## Autophagy-related protein 8h (ATG8H), Arabidopsis thaliana

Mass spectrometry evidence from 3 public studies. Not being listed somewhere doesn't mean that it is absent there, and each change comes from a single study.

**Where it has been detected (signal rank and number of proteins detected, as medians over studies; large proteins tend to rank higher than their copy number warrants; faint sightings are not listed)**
• seed | #4900 of 7800 (1 study)

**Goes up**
• carbon starvation vs control with carbon, in atg5 knockout — Arabidopsis thaliana plants — 35x (n=4)
• nitrogen starvation vs control with nitrogen, in atg5 knockout — Arabidopsis thaliana plants — 4.7x (n=4)
• carbon starvation vs control with carbon, in atg7 knockout — Arabidopsis thaliana plants — 43x (n=4)
• nitrogen starvation vs control with nitrogen, in atg7 knockout — Arabidopsis thaliana plants — 2.7x (n=4)

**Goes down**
• imbibed (48 h) vs after-ripened seeds, monosomal fraction — seeds of Arabidopsis thaliana accession Cvi-0 — quantified only in Cvi AR mono (n=3)